LOC101250918 (valine--tRNA ligase), Solanum lycopersicum [A0A3Q7HVX8]

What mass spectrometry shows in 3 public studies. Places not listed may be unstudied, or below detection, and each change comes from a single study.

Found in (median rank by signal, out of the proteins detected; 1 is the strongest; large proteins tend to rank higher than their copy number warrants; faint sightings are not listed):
* stamen; #420 of 2100 (1 study)
* leaf; #1400 of 2100 (1 study)

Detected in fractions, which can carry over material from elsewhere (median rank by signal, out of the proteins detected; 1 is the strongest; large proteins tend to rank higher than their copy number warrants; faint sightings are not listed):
* phloem exudate; #440 of 1900 (1 study)